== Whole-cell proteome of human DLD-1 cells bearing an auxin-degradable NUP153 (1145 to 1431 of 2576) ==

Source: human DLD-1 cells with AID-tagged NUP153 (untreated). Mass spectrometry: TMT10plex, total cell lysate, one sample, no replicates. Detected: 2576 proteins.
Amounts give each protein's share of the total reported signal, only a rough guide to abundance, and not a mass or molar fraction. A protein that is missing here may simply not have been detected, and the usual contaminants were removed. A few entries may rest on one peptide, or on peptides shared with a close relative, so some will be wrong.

• DDX23, Probable ATP-dependent RNA helicase DDX23 | 81 ppm
• CWC15, Spliceosome-associated protein CWC15 homolog | 81 ppm
• TRAM1, Translocating chain-associated membrane protein 1 | 80 ppm
• CRYZL1, Quinone oxidoreductase-like protein 1 | 80 ppm
• AP3D1, AP-3 complex subunit delta-1 | 80 ppm
• FAM91A1, Protein FAM91A1 | 80 ppm
• TARS2, Threonine--tRNA ligase, mitochondrial | 80 ppm
• NOB1, RNA-binding protein NOB1 | 80 ppm
• SCAF4, SR-related and CTD-associated factor 4 | 80 ppm
• TBL1XR1, F-box-like/WD repeat-containing protein TBL1XR1 | 79 ppm
• BRIX1, Ribosome biogenesis protein BRX1 homolog | 79 ppm
• RNF40, E3 ubiquitin-protein ligase BRE1B | 79 ppm
• PYCR2, Pyrroline-5-carboxylate reductase 2 | 79 ppm
• POLE3, DNA polymerase epsilon subunit 3 | 79 ppm
• MRPL19, Large ribosomal subunit protein bL19m | 79 ppm
• MACF1, Microtubule-actin cross-linking factor 1, isoforms 1/2/3/4/5 | 79 ppm
• TUBB3, Tubulin beta-3 chain | 78 ppm
• WDR75, WD repeat-containing protein 75 | 78 ppm
• ENDOD1, Endonuclease domain-containing 1 protein | 78 ppm
• AQR, RNA helicase aquarius | 78 ppm
• PTPRK, Receptor-type tyrosine-protein phosphatase kappa | 77 ppm
• SUN2, SUN domain-containing protein 2 | 77 ppm
• NOC3L, Nucleolar complex protein 3 homolog | 77 ppm
• KPNA1, Importin subunit alpha-5 | 77 ppm
• TSR1, Pre-rRNA-processing protein TSR1 homolog | 77 ppm
• GTF3C5, General transcription factor 3C polypeptide 5 | 77 ppm
• PPIE, Peptidyl-prolyl cis-trans isomerase E | 77 ppm
• NFKB1, Nuclear factor NF-kappa-B p105 subunit | 77 ppm
• APOBEC3B, DNA dC->dU-editing enzyme APOBEC-3B | 76 ppm
• LUC7L, Putative RNA-binding protein Luc7-like 1 | 76 ppm
• SIN3A, Paired amphipathic helix protein Sin3a | 76 ppm
• NUP37, Nucleoporin Nup37 | 76 ppm
• RRP1, Ribosomal RNA processing protein 1 homolog A | 76 ppm
• HIP1R, Huntingtin-interacting protein 1-related protein | 76 ppm
• CHAMP1, Chromosome alignment-maintaining phosphoprotein 1 | 76 ppm
• DNAJA3, DnaJ homolog subfamily A member 3, mitochondrial | 75 ppm
• SKIC8, Superkiller complex protein 8 | 75 ppm
• VRK1, Serine/threonine-protein kinase VRK1 | 75 ppm
• ATAD2, ATPase family AAA domain-containing protein 2 | 75 ppm
• MAGT1, Dolichyl-diphosphooligosaccharide--protein glycosyltransferase subunit MAGT1 | 75 ppm
• FKBP15, FK506-binding protein 15 | 75 ppm
• SRBD1, S1 RNA-binding domain-containing protein 1 | 74 ppm
• KIAA1217, Sickle tail protein homolog | 74 ppm
• GTF2B, Transcription initiation factor IIB | 74 ppm
• ARHGEF2, Rho guanine nucleotide exchange factor 2 | 74 ppm
• LUC7L3, Luc7-like protein 3 | 74 ppm
• APP, Amyloid-beta precursor protein | 74 ppm
• GNAS, Guanine nucleotide-binding protein G(s) subunit alpha isoforms XLas | 74 ppm
• RBM47, RNA-binding protein 47 | 73 ppm
• GTF3C4, General transcription factor 3C polypeptide 4 | 73 ppm
• KIF23, Kinesin-like protein KIF23 | 73 ppm
• HACD3, Very-long-chain (3R)-3-hydroxyacyl-CoA dehydratase 3 | 73 ppm
• PPP1R10, Serine/threonine-protein phosphatase 1 regulatory subunit 10 | 73 ppm
• ZNF622, Cytoplasmic 60S subunit biogenesis factor ZNF622 | 73 ppm
• AP1M2, AP-1 complex subunit mu-2 | 73 ppm
• BCCIP, BRCA2 and CDKN1A-interacting protein | 73 ppm
• CHAF1B, Chromatin assembly factor 1 subunit B | 73 ppm
• EXOSC1, Exosome complex component CSL4 | 72 ppm
• PLOD1, Procollagen-lysine,2-oxoglutarate 5-dioxygenase 1 | 72 ppm
• POLR2E, DNA-directed RNA polymerases I, II, and III subunit RPABC1 | 72 ppm
• XAB2, Pre-mRNA-splicing factor SYF1 | 72 ppm
• ZC3H15, Zinc finger CCCH domain-containing protein 15 | 72 ppm
• NUP62, Nuclear pore glycoprotein p62 | 71 ppm
• NUP88, Nuclear pore complex protein Nup88 | 71 ppm
• POLD2, DNA polymerase delta subunit 2 | 71 ppm
• RPS27, Small ribosomal subunit protein eS27 | 71 ppm
• DIP2B, Disco-interacting protein 2 homolog B | 71 ppm
• CDC40, Pre-mRNA-processing factor 17 | 70 ppm
• SEC24A, Protein transport protein Sec24A | 70 ppm
• EXOSC9, Exosome complex component RRP45 | 70 ppm
• HIP1, Huntingtin-interacting protein 1 | 70 ppm
• THOC6, THO complex subunit 6 | 69 ppm
• NHP2, H/ACA ribonucleoprotein complex subunit 2 | 68 ppm
• SDAD1, Protein SDA1 homolog | 68 ppm
• TBL2, Transducin beta-like protein 2 | 68 ppm
• FAM98A, Protein FAM98A | 68 ppm
• ABCC4, ATP-binding cassette sub-family C member 4 | 68 ppm
• SNRPB2, U2 small nuclear ribonucleoprotein B'' | 68 ppm
• PPP1R13L, RelA-associated inhibitor | 68 ppm
• RNF213, E3 ubiquitin-protein ligase RNF213 | 68 ppm
• TRRAP, Transformation/transcription domain-associated protein | 68 ppm
• DNMT1, DNA (cytosine-5)-methyltransferase 1 | 68 ppm
• ATXN2, Ataxin-2 | 68 ppm
• TRMT1L, tRNA (guanine(27)-N(2))-dimethyltransferase | 68 ppm
• AAAS, Aladin | 68 ppm
• SUPT4H1, Transcription elongation factor SPT4 | 67 ppm
• H1-10, Histone H1.10 | 67 ppm
• PPFIA1, Liprin-alpha-1 | 67 ppm
• YTHDC2, 3'-5' RNA helicase YTHDC2 | 67 ppm
• YTHDF3, YTH domain-containing family protein 3 | 67 ppm
• ANAPC7, Anaphase-promoting complex subunit 7 | 67 ppm
• PTBP3, Polypyrimidine tract-binding protein 3 | 66 ppm
• KIF2C, Kinesin-like protein KIF2C | 66 ppm
• SMARCA4, SWI/SNF-related matrix-associated actin-dependent regulator of chromatin subfamily A member 4 | 65 ppm
• AP3M1, AP-3 complex subunit mu-1 | 65 ppm
• PNKP, Bifunctional polynucleotide phosphatase/kinase | 65 ppm
• ERLIN1, Erlin-1 | 65 ppm
• MTA2, Metastasis-associated protein MTA2 | 65 ppm
• YLPM1, YLP motif-containing protein 1 | 65 ppm
• CIZ1, Cip1-interacting zinc finger protein | 65 ppm
• MAP3K20, Mitogen-activated protein kinase kinase kinase 20 | 65 ppm
• DENR, Density-regulated protein | 65 ppm
• PAF1, RNA polymerase II-associated factor 1 homolog | 65 ppm
• CDK9, Cyclin-dependent kinase 9 | 65 ppm
• PIH1D1, PIH1 domain-containing protein 1 | 65 ppm
• RIOX2, Ribosomal oxygenase 2 | 65 ppm
• PPP2CA, Serine/threonine-protein phosphatase 2A catalytic subunit alpha isoform | 64 ppm
• LPP, Lipoma-preferred partner | 64 ppm
• LACTB, Serine beta-lactamase-like protein LACTB, mitochondrial | 64 ppm
• SEPTIN10, Septin-10 | 64 ppm
• TPX2, Targeting protein for Xklp2 | 64 ppm
• DHX36, ATP-dependent DNA/RNA helicase DHX36 | 64 ppm
• MRPS9, Small ribosomal subunit protein uS9m | 64 ppm
• SP1, Transcription factor Sp1 | 64 ppm
• PPP4R2, Serine/threonine-protein phosphatase 4 regulatory subunit 2 | 64 ppm
• EXOSC10, Exosome complex component 10 | 64 ppm
• ESYT2, Extended synaptotagmin-2 | 63 ppm
• DDX50, ATP-dependent RNA helicase DDX50 | 63 ppm
• GIT1, ARF GTPase-activating protein GIT1 | 63 ppm
• SCCPDH, Saccharopine dehydrogenase-like oxidoreductase | 63 ppm
• DHX16, Pre-mRNA-splicing factor ATP-dependent RNA helicase DHX16 | 63 ppm
• XRCC1, DNA repair protein XRCC1 | 62 ppm
• WDR33, pre-mRNA 3' end processing protein WDR33 | 62 ppm
• GATAD2B, Transcriptional repressor p66-beta | 62 ppm
• WDR70, WD repeat-containing protein 70 | 62 ppm
• WTAP, Pre-mRNA-splicing regulator WTAP | 62 ppm
• NOP14, Nucleolar protein 14 | 62 ppm
• HMGN2, Non-histone chromosomal protein HMG-17 | 62 ppm
• TAPBP, Tapasin | 62 ppm
• ALDH16A1, Aldehyde dehydrogenase family 16 member A1 | 61 ppm
• RRP15, RRP15-like protein | 61 ppm
• RCL1, RNA 3'-terminal phosphate cyclase-like protein | 61 ppm
• CDC16, Cell division cycle protein 16 homolog | 61 ppm
• TRMT6, tRNA (adenine(58)-N(1))-methyltransferase non-catalytic subunit TRM6 | 61 ppm
• SVIL, Supervillin | 61 ppm
• LAS1L, Ribosomal biogenesis protein LAS1L | 61 ppm
• THOC3, THO complex subunit 3 | 60 ppm
• REPS1, RalBP1-associated Eps domain-containing protein 1 | 60 ppm
• ESF1, ESF1 homolog | 60 ppm
• AKAP8L, A-kinase anchor protein 8-like | 60 ppm
• ACSL4, Long-chain-fatty-acid--CoA ligase 4 | 60 ppm
• DAG1, Dystroglycan 1 | 60 ppm
• PBRM1, Protein polybromo-1 | 60 ppm
• LARP4B, La-related protein 4B | 60 ppm
• MUC5AC, Mucin-5AC | 59 ppm
• EPB41, Protein 4.1 | 59 ppm
• POP1, Ribonucleases P/MRP protein subunit POP1 | 59 ppm
• ANLN, Anillin | 59 ppm
• PUM3, Pumilio homolog 3 | 59 ppm
• HERC2, E3 ubiquitin-protein ligase HERC2 | 59 ppm
• LSM14A, Protein LSM14 homolog A | 58 ppm
• HDGFL2, Hepatoma-derived growth factor-related protein 2 | 58 ppm
• AFG2A, ATPase family gene 2 protein homolog A | 58 ppm
• PLOD2, Procollagen-lysine,2-oxoglutarate 5-dioxygenase 2 | 58 ppm
• HPF1, Histone PARylation factor 1 | 58 ppm
• RPF2, Ribosome production factor 2 homolog | 58 ppm
• SLC4A1AP, Kanadaptin | 58 ppm
• SNRPA, U1 small nuclear ribonucleoprotein A | 57 ppm
• GMPR2, GMP reductase 2 | 57 ppm
• ARHGAP32, Rho GTPase-activating protein 32 | 57 ppm
• UTP18, U3 small nucleolar RNA-associated protein 18 homolog | 57 ppm
• CC2D1A, Coiled-coil and C2 domain-containing protein 1A | 57 ppm
• DDX39A, ATP-dependent RNA helicase DDX39A | 57 ppm
• ATAD3B, ATPase family AAA domain-containing protein 3B | 57 ppm
• ACTR10, Actin-related protein 10 | 57 ppm
• TRIOBP, TRIO and F-actin-binding protein | 57 ppm
• ZNF185, Zinc finger protein 185 | 57 ppm
• CPVL, Probable serine carboxypeptidase CPVL | 57 ppm
• NBN, Nibrin | 56 ppm
• PPIL3, Peptidyl-prolyl cis-trans isomerase-like 3 | 56 ppm
• URI1, Unconventional prefoldin RPB5 interactor 1 | 56 ppm
• EPHA2, Ephrin type-A receptor 2 | 56 ppm
• BAZ1B, Tyrosine-protein kinase BAZ1B | 56 ppm
• RAD21, Double-strand-break repair protein rad21 homolog | 56 ppm
• AGFG1, Arf-GAP domain and FG repeat-containing protein 1 | 56 ppm
• POLR2C, DNA-directed RNA polymerase II subunit RPB3 | 55 ppm
• MRPS23, Small ribosomal subunit protein mS23 | 55 ppm
• DDX24, ATP-dependent RNA helicase DDX24 | 55 ppm
• CENPF, Centromere protein F | 55 ppm
• SPTBN2, Spectrin beta chain, non-erythrocytic 2 | 55 ppm
• ATRX, Transcriptional regulator ATRX | 55 ppm
• RRP8, Ribosomal RNA-processing protein 8 | 55 ppm
• FIP1L1, Pre-mRNA 3'-end-processing factor FIP1 | 55 ppm
• PRP4K, Serine/threonine-protein kinase PRP4 homolog | 55 ppm
• GNL2, Nucleolar GTP-binding protein 2 | 55 ppm
• WAPL, Wings apart-like protein homolog | 55 ppm
• NOC4L, Nucleolar complex protein 4 homolog | 55 ppm
• MRPS31, Small ribosomal subunit protein mS31 | 55 ppm
• KPNA3, Importin subunit alpha-4 | 55 ppm
• POLA1, DNA polymerase alpha catalytic subunit | 55 ppm
• EXOSC6, Exosome complex component MTR3 | 54 ppm
• EIF2D, Eukaryotic translation initiation factor 2D | 54 ppm
• DNAJB12, DnaJ homolog subfamily B member 12 | 54 ppm
• EXOSC8, Exosome complex component RRP43 | 54 ppm
• ECI2, Enoyl-CoA delta isomerase 2 | 54 ppm
• THOC5, THO complex subunit 5 | 54 ppm
• GTF3C3, General transcription factor 3C polypeptide 3 | 54 ppm
• PPAN, Suppressor of SWI4 1 homolog | 54 ppm
• PIP4K2C, Phosphatidylinositol 5-phosphate 4-kinase type-2 gamma | 54 ppm
• ACOT13, Acyl-coenzyme A thioesterase 13 | 54 ppm
• FTH1, Ferritin heavy chain | 54 ppm
• PRRC2C, Protein PRRC2C | 54 ppm
• RBM15, RNA-binding protein 15 | 54 ppm
• SNTB1, Beta-1-syntrophin | 54 ppm
• DCAF7, DDB1- and CUL4-associated factor 7 | 54 ppm
• CIT, Citron Rho-interacting kinase | 53 ppm
• NCAPG2, Condensin-2 complex subunit G2 | 53 ppm
• NOL10, Nucleolar protein 10 | 53 ppm
• CTCF, Transcriptional repressor CTCF | 53 ppm
• PAWR, PRKC apoptosis WT1 regulator protein | 53 ppm
• DNAJC13, DnaJ homolog subfamily C member 13 | 53 ppm
• SHROOM3, Protein Shroom3 | 53 ppm
• BACC1, BPTF-associated chromatin complex component 1 | 53 ppm
• PRKACA, cAMP-dependent protein kinase catalytic subunit alpha | 53 ppm
• ZMYM2, Zinc finger MYM-type protein 2 | 53 ppm
• MAD1L1, Mitotic spindle assembly checkpoint protein MAD1 | 53 ppm
• SETD3, Actin-histidine N-methyltransferase | 53 ppm
• YES1, Tyrosine-protein kinase Yes | 52 ppm
• CDC42BPG, Serine/threonine-protein kinase MRCK gamma | 52 ppm
• ZC3H18, Zinc finger CCCH domain-containing protein 18 | 52 ppm
• CCDC86, Coiled-coil domain-containing protein 86 | 52 ppm
• RSRC2, Arginine/serine-rich coiled-coil protein 2 | 52 ppm
• TUBGCP3, Gamma-tubulin complex component 3 | 52 ppm
• ENAH, Protein enabled homolog | 52 ppm
• CUL4B, Cullin-4B | 52 ppm
• TRIM26, Tripartite motif-containing protein 26 | 52 ppm
• ZC3H13, Zinc finger CCCH domain-containing protein 13 | 51 ppm
• ARHGAP5, Rho GTPase-activating protein 5 | 51 ppm
• EXOSC7, Exosome complex component RRP42 | 51 ppm
• RAP1B, Ras-related protein Rap-1b | 51 ppm
• PARP4, Protein mono-ADP-ribosyltransferase PARP4 | 51 ppm
• MPG, DNA-3-methyladenine glycosylase | 51 ppm
• GTF3C2, General transcription factor 3C polypeptide 2 | 51 ppm
• STAG2, Cohesin subunit SA-2 | 51 ppm
• CUL4A, Cullin-4A | 50 ppm
• ARHGEF7, Rho guanine nucleotide exchange factor 7 | 50 ppm
• PDS5B, Sister chromatid cohesion protein PDS5 homolog B | 50 ppm
• YJU2, Splicing factor YJU2 | 50 ppm
• CDC73, Parafibromin | 50 ppm
• ARF6, ADP-ribosylation factor 6 | 50 ppm
• ABLIM1, Actin-binding LIM protein 1 | 50 ppm
• AAK1, AP2-associated protein kinase 1 | 50 ppm
• PCF11, Pre-mRNA cleavage complex 2 protein Pcf11 | 50 ppm
• DOCK7, Dedicator of cytokinesis protein 7 | 49 ppm
• POLD3, DNA polymerase delta subunit 3 | 49 ppm
• EDC3, Enhancer of mRNA-decapping protein 3 | 49 ppm
• LGMN, Legumain | 49 ppm
• RBM28, RNA-binding protein 28 | 49 ppm
• CCDC50, Coiled-coil domain-containing protein 50 | 49 ppm
• COIL, Coilin | 49 ppm
• GAK, Cyclin-G-associated kinase | 49 ppm
• FRG1, Protein FRG1 | 49 ppm
• INTS1, Integrator complex subunit 1 | 49 ppm
• SURF6, Surfeit locus protein 6 | 49 ppm
• MORF4L1, Mortality factor 4-like protein 1 | 49 ppm
• BRCC3, Lys-63-specific deubiquitinase BRCC36 | 49 ppm
• PPWD1, Peptidylprolyl isomerase domain and WD repeat-containing protein 1 | 49 ppm
• WASHC4, WASH complex subunit 4 | 48 ppm
• YY1, Transcriptional repressor protein YY1 | 48 ppm
• EXOSC5, Exosome complex component RRP46 | 48 ppm
• DTX3L, E3 ubiquitin-protein ligase DTX3L | 48 ppm
• APTX, Aprataxin | 48 ppm
• PPHLN1, Periphilin-1 | 48 ppm
• TNS4, Tensin-4 | 48 ppm
• RBBP6, E3 ubiquitin-protein ligase RBBP6 | 48 ppm
• EXOSC2, Exosome complex component RRP4 | 48 ppm
• EIF2B4, Translation initiation factor eIF2B subunit delta | 48 ppm
• CWC22, Pre-mRNA-splicing factor CWC22 homolog | 48 ppm
• PHLDA1, Pleckstrin homology-like domain family A member 1 | 48 ppm
• RHOF, Rho-related GTP-binding protein RhoF | 48 ppm
• GATAD2A, Transcriptional repressor p66-alpha | 48 ppm
• SNTB2, Beta-2-syntrophin | 48 ppm
• DPF2, Zinc finger protein ubi-d4 | 48 ppm
• SEH1L, Nucleoporin SEH1 | 48 ppm
• SIPA1L1, Signal-induced proliferation-associated 1-like protein 1 | 48 ppm
• PLCB3, 1-phosphatidylinositol 4,5-bisphosphate phosphodiesterase beta-3 | 48 ppm
• PRRC2A, Protein PRRC2A | 47 ppm
• RSU1, Ras suppressor protein 1 | 47 ppm
• TACC2, Transforming acidic coiled-coil-containing protein 2 | 47 ppm
• GTF2E1, General transcription factor IIE subunit 1 | 47 ppm
• PCID2, PCI domain-containing protein 2 | 47 ppm
• RBM4, RNA-binding protein 4 | 47 ppm
• ORC2, Origin recognition complex subunit 2 | 47 ppm
• MYO5B, Unconventional myosin-Vb | 47 ppm
• CHD1, Chromodomain-helicase-DNA-binding protein 1 | 47 ppm
• SMARCD2, SWI/SNF-related matrix-associated actin-dependent regulator of chromatin subfamily D member 2 | 47 ppm
• PATJ, InaD-like protein | 47 ppm